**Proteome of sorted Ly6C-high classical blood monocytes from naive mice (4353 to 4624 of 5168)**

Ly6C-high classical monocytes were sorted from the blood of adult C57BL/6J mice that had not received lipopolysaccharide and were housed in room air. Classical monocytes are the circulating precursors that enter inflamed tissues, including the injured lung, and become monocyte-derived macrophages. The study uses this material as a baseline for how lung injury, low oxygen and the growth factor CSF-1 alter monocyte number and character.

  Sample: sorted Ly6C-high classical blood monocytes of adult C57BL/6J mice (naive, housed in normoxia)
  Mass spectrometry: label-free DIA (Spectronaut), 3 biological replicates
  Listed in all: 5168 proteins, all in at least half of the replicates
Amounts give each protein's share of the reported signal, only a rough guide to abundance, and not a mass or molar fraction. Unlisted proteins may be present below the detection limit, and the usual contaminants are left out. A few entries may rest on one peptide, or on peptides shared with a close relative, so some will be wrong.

| gene | accession | description | amount (ppm) |
| --- | --- | --- | --- |
| Kat6a | Q8BZ21 | Histone acetyltransferase KAT6A | 5.4 |
| Bcl6 | P41183 | B-cell lymphoma 6 protein homolog | 5.4 |
| Vwa8 | Q8CC88 | von Willebrand factor A domain-containing protein 8 | 5.4 |
| Trmt61a | Q80XC2 | tRNA (adenine(58)-N(1))-methyltransferase catalytic subunit TRMT61A | 5.4 |
| Rtf2 | Q99K95 | Replication termination factor 2 | 5.4 |
| Abcb8 | Q9CXJ4 | Mitochondrial potassium channel ATP-binding subunit | 5.4 |
| Wdr75 | Q3U821 | WD repeat-containing protein 75 | 5.4 |
| Cd244 | Q07763 | Natural killer cell receptor 2B4 | 5.4 |
| Fmo5 | P97872 | Flavin-containing monooxygenase 5 | 5.4 |
| Itprip | Q3TNL8 | Inositol 1,4,5-trisphosphate receptor-interacting protein | 5.4 |
| Il6st | Q00560 | Interleukin-6 receptor subunit beta | 5.4 |
| Gtf3c2 | Q8BL74 | General transcription factor 3C polypeptide 2 | 5.4 |
| Smap | Q9R0P4 | Small acidic protein | 5.4 |
| Rnasel | Q05921 | 2-5A-dependent ribonuclease | 5.4 |
| Psmg1 | Q9JK23 | Proteasome assembly chaperone 1 | 5.4 |
| Nrros | Q8BMT4 | Transforming growth factor beta activator LRRC33 | 5.4 |
| Gtf2h2 | Q9JIB4 | General transcription factor IIH subunit 2 | 5.3 |
| Kdm1b | Q8CIG3 | Lysine-specific histone demethylase 1B | 5.3 |
| Rdh14 | Q9ERI6 | Retinol dehydrogenase 14 | 5.3 |
| Rnf169 | E9Q7F2 | E3 ubiquitin-protein ligase RNF169 | 5.3 |
| Mtpap | Q9D0D3 | Poly(A) RNA polymerase, mitochondrial | 5.3 |
| Phactr4 | Q501J7 | Phosphatase and actin regulator 4 | 5.3 |
| Cfl2 | P45591 | Cofilin-2 | 5.3 |
| Mtnd5 | P03921 | NADH-ubiquinone oxidoreductase chain 5 | 5.3 |
| Dgcr8 | Q9EQM6 | Microprocessor complex subunit DGCR8 | 5.3 |
| Msr1 | P30204 | Macrophage scavenger receptor types I and II | 5.3 |
| Fcho1 | Q8K285 | F-BAR domain only protein 1 | 5.3 |
| Meaf6 | Q2VPQ9 | Chromatin modification-related protein MEAF6 | 5.3 |
| Ube2c | Q9D1C1 | Ubiquitin-conjugating enzyme E2 C | 5.3 |
| Polr3c | Q9D483 | DNA-directed RNA polymerase III subunit RPC3 | 5.3 |
| Fosl2 | P47930 | Fos-related antigen 2 | 5.3 |
| Kiaa0513 | Q8R0A7 | Uncharacterized protein KIAA0513 | 5.3 |
| Cnnm3 | Q32NY4 | Metal transporter CNNM3 | 5.3 |
| Xpo4 | Q9ESJ0 | Exportin-4 | 5.2 |
| Phip | Q8VDD9 | PH-interacting protein | 5.2 |
| Ddx31 | Q6NZQ2 | ATP-dependent DNA helicase DDX31 | 5.2 |
| Hdhd5 | Q91WM2 | Haloacid dehalogenase-like hydrolase domain-containing 5 | 5.2 |
| Lrrc8a | Q80WG5 | Volume-regulated anion channel subunit LRRC8A | 5.2 |
| Akap8l | Q9R0L7 | A-kinase anchor protein 8-like | 5.2 |
| Smg8 | Q8VE18 | Nonsense-mediated mRNA decay factor SMG8 | 5.2 |
| Pigu | Q8K358 | GPI-anchor transamidase component PIGU | 5.2 |
| Msto1 | Q2YDW2 | Protein misato homolog 1 | 5.2 |
| Afg2a | Q3UMC0 | ATPase family gene 2 protein homolog A | 5.2 |
| Taf2 | Q8C176 | Transcription initiation factor TFIID subunit 2 | 5.2 |
| Dnmt3a | O88508 | DNA (cytosine-5)-methyltransferase 3A | 5.2 |
| Tmem175 | Q9CXY1 | Endosomal/lysosomal proton channel TMEM175 | 5.2 |
| Ldlrap1 | Q8C142 | Low density lipoprotein receptor adapter protein 1 | 5.2 |
| Arfgef2 | A2A5R2 | Brefeldin A-inhibited guanine nucleotide-exchange protein 2 | 5.2 |
| Ipo4 | Q8VI75 | Importin-4 | 5.2 |
| Mpg | Q04841 | DNA-3-methyladenine glycosylase | 5.2 |
| Adgrg3 | Q8R0T6 | Adhesion G protein-coupled receptor G3 | 5.2 |
| Ilrun | Q3TT38 | Protein ILRUN | 5.2 |
| Fyco1 | Q8VDC1 | FYVE and coiled-coil domain-containing protein 1 | 5.2 |
| Ech1 | O35459 | Delta(3,5)-Delta(2,4)-dienoyl-CoA isomerase, mitochondrial | 5.2 |
| Eif2b2 | Q99LD9 | Translation initiation factor eIF2B subunit beta | 5.2 |
| Jmjd6 | Q9ERI5 | Bifunctional arginine demethylase and lysyl-hydroxylase JMJD6 | 5.1 |
| Ahsg | P29699 | Alpha-2-HS-glycoprotein | 5.1 |
| Xxylt1 | Q3U4G3 | Xyloside xylosyltransferase 1 | 5.1 |
| Mrps9 | Q9D7N3 | Small ribosomal subunit protein uS9m | 5.1 |
| Heatr5a | Q5PRF0 | HEAT repeat-containing protein 5A | 5.1 |
| Dcaf13 | Q6PAC3 | DDB1- and CUL4-associated factor 13 | 5.1 |
| Mtmr12 | Q80TA6 | Myotubularin-related protein 12 | 5.1 |
| Trmt1l | A2RSY6 | tRNA (guanine(27)-N(2))-dimethyltransferase | 5.1 |
| Gmpr | Q9DCZ1 | GMP reductase 1 | 5.1 |
| Cep131 | Q62036 | Centrosomal protein of 131 kDa | 5.1 |
| Bcl2l11 | O54918 | Bcl-2-like protein 11 | 5.1 |
| Polr2j | O08740 | DNA-directed RNA polymerase II subunit RPB11 | 5.1 |
| Utp3 | Q9JI13 | Something about silencing protein 10 | 5.1 |
| Nedd4 | P46935 | E3 ubiquitin-protein ligase NEDD4 | 5.1 |
| Ptpmt1 | Q66GT5 | Phosphatidylglycerophosphatase and protein-tyrosine phosphatase 1 | 5.1 |
| Ercc2 | O08811 | General transcription and DNA repair factor IIH helicase subunit XPD | 5.1 |
| Haus5 | Q9D786 | HAUS augmin-like complex subunit 5 | 5.1 |
| Ngly1 | Q9JI78 | Peptide-N(4)-(N-acetyl-beta-glucosaminyl)asparagine amidase | 5 |
| Map3k8 | Q07174 | Mitogen-activated protein kinase kinase kinase 8 | 5 |
| Micu2 | Q8CD10 | Calcium uptake protein 2, mitochondrial | 5 |
| Mrtfa | Q8K4J6 | Myocardin-related transcription factor A | 5 |
| Orc5 | Q9WUV0 | Origin recognition complex subunit 5 | 5 |
| Bckdha | P50136 | 2-oxoisovalerate dehydrogenase subunit alpha, mitochondrial | 5 |
| Ncoa6 | Q9JL19 | Nuclear receptor coactivator 6 | 5 |
| Ttf2 | Q5NC05 | Transcription termination factor 2 | 5 |
| Gpalpp1 | Q69ZC8 | GPALPP motifs-containing protein 1 | 5 |
| Dhx40 | Q6PE54 | Probable ATP-dependent RNA helicase DHX40 | 5 |
| Atad5 | Q4QY64 | ATPase family AAA domain-containing protein 5 | 5 |
| Noc3l | Q8VI84 | Nucleolar complex protein 3 homolog | 5 |
| Zc3h12d | Q8BIY3 | Probable ribonuclease ZC3H12D | 5 |
| Alox12e | P55249 | Polyunsaturated fatty acid (12S)/(13S)-lipoxygenase, epidermal-type | 5 |
| Rbm47 | Q91WT8 | RNA-binding protein 47 | 5 |
| Pwp2 | Q8BU03 | Periodic tryptophan protein 2 homolog | 5 |
| Pofut2 | Q8VHI3 | GDP-fucose protein O-fucosyltransferase 2 | 5 |
| Pcnt | P48725 | Pericentrin | 5 |
| Tmem41b | Q8K1A5 | Transmembrane protein 41B | 5 |
| Sdhd | Q9CXV1 | Succinate dehydrogenase [ubiquinone] cytochrome b small subunit, mitochondrial | 5 |
| Inip | Q3TXT3 | SOSS complex subunit C | 5 |
| Zgpat | Q8VDM1 | Zinc finger CCCH-type with G patch domain-containing protein | 5 |
| Kansl3 | A2RSY1 | KAT8 regulatory NSL complex subunit 3 | 5 |
| Plxnd1 | Q3UH93 | Plexin-D1 | 4.9 |
| Dnase1l1 | Q9D7J6 | Deoxyribonuclease-1-like 1 | 4.9 |
| Pus7l | Q8CE46 | Pseudouridylate synthase PUS7L | 4.9 |
| Ppme1 | Q8BVQ5 | Protein phosphatase methylesterase 1 | 4.9 |
| Ttc33 | Q9D6K7 | Tetratricopeptide repeat protein 33 | 4.9 |
| Nemp1 | Q6ZQE4 | Nuclear envelope integral membrane protein 1 | 4.9 |
| Ap4m1 | Q9JKC7 | AP-4 complex subunit mu-1 | 4.9 |
| Mitd1 | Q8VDV8 | MIT domain-containing protein 1 | 4.9 |
| Polr1a | O35134 | DNA-directed RNA polymerase I subunit RPA1 | 4.9 |
| Nlrp1a | Q2LKU9 | NACHT, LRR and PYD domains-containing protein 1a | 4.9 |
| Sh3bp2 | Q06649 | SH3 domain-binding protein 2 | 4.9 |
| Timm29 | Q8BGX2 | Mitochondrial import inner membrane translocase subunit Tim29 | 4.8 |
| Elf2 | Q9JHC9 | ETS-related transcription factor Elf-2 | 4.8 |
| Kif21b | Q9QXL1 | Kinesin-like protein KIF21B | 4.8 |
| Timm10 | P62073 | Mitochondrial import inner membrane translocase subunit Tim10 | 4.8 |
| Smg9 | Q9DB90 | Nonsense-mediated mRNA decay factor SMG9 | 4.8 |
| Taf6l | Q8R2K4 | TAF6-like RNA polymerase II p300/CBP-associated factor-associated factor 65 kDa subunit 6L | 4.8 |
| Med12 | A2AGH6 | Mediator of RNA polymerase II transcription subunit 12 | 4.8 |
| Cep250 | Q60952 | Centrosome-associated protein CEP250 | 4.8 |
| Lrrc1 | Q80VQ1 | Leucine-rich repeat-containing protein 1 | 4.8 |
| Mocs3 | A2BDX3 | Adenylyltransferase and sulfurtransferase MOCS3 | 4.8 |
| Arsk | Q9D2L1 | Arylsulfatase K | 4.8 |
| Dusp6 | Q9DBB1 | Dual specificity protein phosphatase 6 | 4.8 |
| Rbm43 | Q99J64 | RNA-binding protein 43 | 4.8 |
| Syne2 | Q6ZWQ0 | Nesprin-2 | 4.8 |
| Supt7l | Q9CZV5 | STAGA complex 65 subunit gamma | 4.8 |
| Frmd4a | Q8BIE6 | FERM domain-containing protein 4A | 4.8 |
| Bod1 | Q5SQY2 | Biorientation of chromosomes in cell division protein 1 | 4.8 |
| Gcc2 | Q8CHG3 | GRIP and coiled-coil domain-containing protein 2 | 4.8 |
| Serinc1 | Q9QZI8 | Serine incorporator 1 | 4.7 |
| Cnih4 | Q9CX13 | Protein cornichon homolog 4 | 4.7 |
| Selp | Q01102 | P-selectin | 4.7 |
| Nsd2 | Q8BVE8 | Histone-lysine N-methyltransferase NSD2 | 4.7 |
| Pikfyve | Q9Z1T6 | 1-phosphatidylinositol 3-phosphate 5-kinase | 4.7 |
| Mrpl38 | Q8K2M0 | Large ribosomal subunit protein mL38 | 4.7 |
| Pank2 | Q7M753 | Pantothenate kinase 2, mitochondrial | 4.7 |
| Plcb1 | Q9Z1B3 | 1-phosphatidylinositol 4,5-bisphosphate phosphodiesterase beta-1 | 4.7 |
| Cyb5r1 | Q9DB73 | NADH-cytochrome b5 reductase 1 | 4.7 |
| Pip4p1 | Q3TWL2 | Type 1 phosphatidylinositol 4,5-bisphosphate 4-phosphatase | 4.7 |
| Taf5l | Q91WQ5 | TAF5-like RNA polymerase II p300/CBP-associated factor-associated factor 65 kDa subunit 5L | 4.7 |
| Serpina3k | P07759 | Serine protease inhibitor A3K | 4.7 |
| Osbpl2 | Q8BX94 | Oxysterol-binding protein-related protein 2 | 4.7 |
| Pag1 | Q3U1F9 | Phosphoprotein associated with glycosphingolipid-enriched microdomains 1 | 4.7 |
| Lyst | P97412 | Lysosomal-trafficking regulator | 4.7 |
| Inpp5k | Q8C5L6 | Inositol polyphosphate 5-phosphatase K | 4.7 |
| Ntmt1 | Q8R2U4 | N-terminal Xaa-Pro-Lys N-methyltransferase 1 | 4.7 |
| Orc3 | Q9JK30 | Origin recognition complex subunit 3 | 4.7 |
| Tm9sf2 | P58021 | Transmembrane 9 superfamily member 2 | 4.7 |
| Prune1 | Q8BIW1 | Exopolyphosphatase PRUNE1 | 4.7 |
| Man1a2 | P39098 | Mannosyl-oligosaccharide 1,2-alpha-mannosidase IB | 4.7 |
| Trim14 | Q8BVW3 | Tripartite motif-containing protein 14 | 4.7 |
| Scfd2 | Q8BTY8 | Sec1 family domain-containing protein 2 | 4.6 |
| Fez2 | Q6TYB5 | Fasciculation and elongation protein zeta-2 | 4.6 |
| Smg5 | Q6ZPY2 | Nonsense-mediated mRNA decay factor SMG5 | 4.6 |
| Slc2a1 | P17809 | Solute carrier family 2, facilitated glucose transporter member 1 | 4.6 |
| Tigar | Q8BZA9 | Fructose-2,6-bisphosphatase TIGAR | 4.6 |
| Rrp36 | Q3UFY0 | Ribosomal RNA processing protein 36 homolog | 4.6 |
| Plekha1 | Q8BUL6 | Pleckstrin homology domain-containing family A member 1 | 4.6 |
| Ca2 | P00920 | Carbonic anhydrase 2 | 4.6 |
| Crat | P47934 | Carnitine O-acetyltransferase | 4.6 |
| Med17 | Q8VCD5 | Mediator of RNA polymerase II transcription subunit 17 | 4.6 |
| Atg16l1 | Q8C0J2 | Autophagy-related protein 16-1 | 4.6 |
| Cfap418 | Q3UJP5 | Cilia- and flagella-associated protein 418 | 4.6 |
| Mrpl10 | Q3TBW2 | Large ribosomal subunit protein uL10m | 4.6 |
| Akt2 | Q60823 | RAC-beta serine/threonine-protein kinase | 4.6 |
| Tbp | P29037 | TATA-box-binding protein | 4.6 |
| Kat5 | Q8CHK4 | Histone acetyltransferase KAT5 | 4.6 |
| Mrpl45 | Q9D0Q7 | Large ribosomal subunit protein mL45 | 4.6 |
| Timeless | Q9R1X4 | Protein timeless homolog | 4.6 |
| Knop1 | Q9Z2Q2 | Lysine-rich nucleolar protein 1 | 4.6 |
| Nmnat1 | Q9EPA7 | Nicotinamide/nicotinic acid mononucleotide adenylyltransferase 1 | 4.6 |
| Csnk1g1 | Q8BTH8 | Casein kinase I isoform gamma-1 | 4.5 |
| Rnf14 | Q9JI90 | E3 ubiquitin-protein ligase RNF14 | 4.5 |
| Trim12a | Q99PQ1 | Tripartite motif-containing protein 12A | 4.5 |
| Trim26 | Q99PN3 | Tripartite motif-containing protein 26 | 4.5 |
| Utp11 | Q9CZJ1 | Probable U3 small nucleolar RNA-associated protein 11 | 4.5 |
| Mkrn2 | Q9ERV1 | E3 ubiquitin-protein ligase makorin-2 | 4.5 |
| Noc4l | Q8BHY2 | Nucleolar complex protein 4 homolog | 4.5 |
| Ess2 | O70279 | Splicing factor ESS-2 homolog | 4.5 |
| Mrpl53 | Q9D1H8 | Large ribosomal subunit protein mL53 | 4.5 |
| Txndc16 | Q7TN22 | Thioredoxin domain-containing protein 16 | 4.5 |
| Rptor | Q8K4Q0 | Regulatory-associated protein of mTOR | 4.5 |
| Wdr76 | A6PWY4 | WD repeat-containing protein 76 | 4.5 |
| Ikbke | Q9R0T8 | Inhibitor of nuclear factor kappa-B kinase subunit epsilon | 4.5 |
| Cep128 | Q8BI22 | Centrosomal protein of 128 kDa | 4.5 |
| Timm10b | Q9WV96 | Mitochondrial import inner membrane translocase subunit Tim10 B | 4.5 |
| Plau | P06869 | Urokinase-type plasminogen activator | 4.5 |
| Rbl1 | Q64701 | Retinoblastoma-like protein 1 | 4.5 |
| Scaf1 | Q5U4C3 | Splicing factor, arginine/serine-rich 19 | 4.5 |
| Aurkaip1 | Q9DCJ7 | Small ribosomal subunit protein mS38 | 4.4 |
| Elk3 | P41971 | ETS domain-containing protein Elk-3 | 4.4 |
| Trappc9 | Q3U0M1 | Trafficking protein particle complex subunit 9 | 4.4 |
| Prr14 | Q7TPN9 | Proline-rich protein 14 | 4.4 |
| Itgb1bp1 | O35671 | Integrin beta-1-binding protein 1 | 4.4 |
| Tsc2 | Q61037 | Tuberin | 4.4 |
| Pde6d | O55057 | Retinal rod rhodopsin-sensitive cGMP 3',5'-cyclic phosphodiesterase subunit delta | 4.4 |
| Slc9a1 | Q61165 | Sodium/hydrogen exchanger 1 | 4.4 |
| Orc4 | O88708 | Origin recognition complex subunit 4 | 4.4 |
| Mrps10 | Q80ZK0 | Small ribosomal subunit protein uS10m | 4.4 |
| Homer3 | Q99JP6 | Homer protein homolog 3 | 4.4 |
| Mrpl24 | Q9CQ06 | Large ribosomal subunit protein uL24m | 4.4 |
| Q9CYI0 | Q9CYI0 | Protein Njmu-R1 | 4.4 |
| Irf2 | P23906 | Interferon regulatory factor 2 | 4.4 |
| Ccdc6 | D3YZP9 | Coiled-coil domain-containing protein 6 | 4.4 |
| Mrpl32 | Q9DCI9 | Large ribosomal subunit protein bL32m | 4.4 |
| Tmem40 | Q4FJU9 | Transmembrane protein 40 | 4.3 |
| Txn2 | P97493 | Thioredoxin, mitochondrial | 4.3 |
| Bud13 | Q8R149 | BUD13 homolog | 4.3 |
| Rcbtb2 | Q99LJ7 | RCC1 and BTB domain-containing protein 2 | 4.3 |
| Ptpn23 | Q6PB44 | Tyrosine-protein phosphatase non-receptor type 23 | 4.3 |
| Ammecr1l | Q8JZZ6 | AMMECR1-like protein | 4.3 |
| Med15 | Q924H2 | Mediator of RNA polymerase II transcription subunit 15 | 4.3 |
| Atf7 | Q8R0S1 | Cyclic AMP-dependent transcription factor ATF-7 | 4.3 |
| Znf143 | O70230 | Zinc finger protein 143 | 4.3 |
| Prxl2a | Q9CYH2 | Peroxiredoxin-like 2A | 4.3 |
| Zmym2 | Q9CU65 | Zinc finger MYM-type protein 2 | 4.3 |
| Banp | Q8VBU8 | Protein BANP | 4.3 |
| Tfdp1 | Q08639 | Transcription factor Dp-1 | 4.3 |
| Yeats4 | Q9CR11 | YEATS domain-containing protein 4 | 4.3 |
| Rad9a | Q9Z0F6 | Cell cycle checkpoint control protein RAD9A | 4.3 |
| Thada | A8C756 | tRNA (32-2'-O)-methyltransferase regulator THADA | 4.3 |
| Mtnd4 | P03911 | NADH-ubiquinone oxidoreductase chain 4 | 4.2 |
| Fbxo38 | Q8BMI0 | F-box only protein 38 | 4.2 |
| Zc3h13 | E9Q784 | Zinc finger CCCH domain-containing protein 13 | 4.2 |
| Fig4 | Q91WF7 | Polyphosphoinositide phosphatase | 4.2 |
| Cyth3 | O08967 | Cytohesin-3 | 4.2 |
| Mknk1 | O08605 | MAP kinase-interacting serine/threonine-protein kinase 1 | 4.2 |
| Gbp5 | Q8CFB4 | Guanylate-binding protein 5 | 4.2 |
| Abca17/Abca3 | E9PX95 | ATP-binding cassette sub-family A member 17 | 4.2 |
| Lrrc8d | Q8BGR2 | Volume-regulated anion channel subunit LRRC8D | 4.2 |
| Prkab1 | Q9R078 | 5'-AMP-activated protein kinase subunit beta-1 | 4.2 |
| Tmem120a | Q8C1E7 | Transmembrane protein 120A | 4.2 |
| Alox5 | P48999 | Polyunsaturated fatty acid 5-lipoxygenase | 4.2 |
| Commd4 | Q9CQ02 | COMM domain-containing protein 4 | 4.2 |
| Arf2 | Q8BSL7 | ADP-ribosylation factor 2 | 4.2 |
| Notch2 | O35516 | Neurogenic locus notch homolog protein 2 | 4.2 |
| Setd1b | Q8CFT2 | Histone-lysine N-methyltransferase SETD1B | 4.2 |
| Prkg1 | P0C605 | cGMP-dependent protein kinase 1 | 4.1 |
| Vkorc1l1 | Q6TEK5 | Vitamin K epoxide reductase complex subunit 1-like protein 1 | 4.1 |
| Casp4 | P70343 | Caspase-4 | 4.1 |
| Tti2 | Q8BGV4 | TELO2-interacting protein 2 | 4.1 |
| Nkrf | Q8BY02 | NF-kappa-B-repressing factor | 4.1 |
| Ing3 | Q8VEK6 | Inhibitor of growth protein 3 | 4.1 |
| Ddx10 | Q80Y44 | Probable ATP-dependent RNA helicase DDX10 | 4.1 |
| Cenpv | Q9CXS4 | Centromere protein V | 4.1 |
| Eif4ebp2 | P70445 | Eukaryotic translation initiation factor 4E-binding protein 2 | 4.1 |
| Poglut2 | Q9JHP7 | Protein O-glucosyltransferase 2 | 4.1 |
| Man1b1 | A2AJ15 | Endoplasmic reticulum mannosyl-oligosaccharide 1,2-alpha-mannosidase | 4.1 |
| Ppp1r14b | Q62084 | Protein phosphatase 1 regulatory subunit 14B | 4.1 |
| Cnnm4 | Q69ZF7 | Metal transporter CNNM4 | 4.1 |
| Rtn4ip1 | Q924D0 | NAD(P)H oxidoreductase RTN4IP1, mitochondrial | 4.1 |
| Hmbox1 | Q8BJA3 | Homeobox-containing protein 1 | 4.1 |
| Kdsr | Q6GV12 | 3-ketodihydrosphingosine reductase | 4 |
| Cyp51a1 | Q8K0C4 | Lanosterol 14-alpha demethylase | 4 |
| Coq9 | Q8K1Z0 | Ubiquinone biosynthesis protein COQ9, mitochondrial | 4 |
| Kcna1/Kcna3/Kcna2 | P16388 | Potassium voltage-gated channel subfamily A member 1 | 4 |
| Uap1 | Q91YN5 | UDP-N-acetylhexosamine pyrophosphorylase | 4 |
| Rnf115 | Q9D0C1 | E3 ubiquitin-protein ligase RNF115 | 4 |
| Irf4 | Q64287 | Interferon regulatory factor 4 | 4 |
| Nmt2 | O70311 | Glycylpeptide N-tetradecanoyltransferase 2 | 4 |
| Pank4 | Q80YV4 | 4'-phosphopantetheine phosphatase | 4 |
| Ep400 | Q8CHI8 | E1A-binding protein p400 | 4 |
| Tada1 | Q99LM9 | Transcriptional adapter 1 | 4 |
| Nfrkb | Q6PIJ4 | Nuclear factor related to kappa-B-binding protein | 4 |
| Ten1 | Q9D7K2 | CST complex subunit TEN1 | 4 |
| Gan | Q8CA72 | Gigaxonin | 4 |
| Chst12 | Q99LL3 | Carbohydrate sulfotransferase 12 | 4 |
| Med30 | Q9CQI9 | Mediator of RNA polymerase II transcription subunit 30 | 4 |
| Endog | O08600 | Endonuclease G, mitochondrial | 4 |
| Cenpp | Q9CZ92 | Centromere protein P | 4 |
| Clptm1l | Q8BXA5 | Lipid scramblase CLPTM1L | 4 |
| Atg2a | Q6P4T0 | Autophagy-related protein 2 homolog A | 4 |
| Lilrb4a | Q64281 | Leukocyte immunoglobulin-like receptor subfamily B member 4A | 4 |
| Smpdl3b | P58242 | Acid sphingomyelinase-like phosphodiesterase 3b | 4 |
| Cmip | Q9D486 | C-Maf-inducing protein | 4 |
| Tmem126a | Q9D8Y1 | Transmembrane protein 126A | 4 |
| Use1 | Q9CQ56 | Vesicle transport protein USE1 | 4 |